TSC22 domain family, member 4 (TSC22D4), Equus caballus

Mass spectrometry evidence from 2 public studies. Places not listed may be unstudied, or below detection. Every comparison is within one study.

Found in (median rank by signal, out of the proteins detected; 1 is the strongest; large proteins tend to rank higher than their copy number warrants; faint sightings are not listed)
* right atrium	#1800 of 4800 (1 study)
* left atrium	#1900 of 4500 (1 study)
* right ventricle	#1900 of 4600 (1 study)
* left ventricle	#2200 of 4500 (1 study)
* superficial digital flexor tendon	#3000 of 4600 (1 study)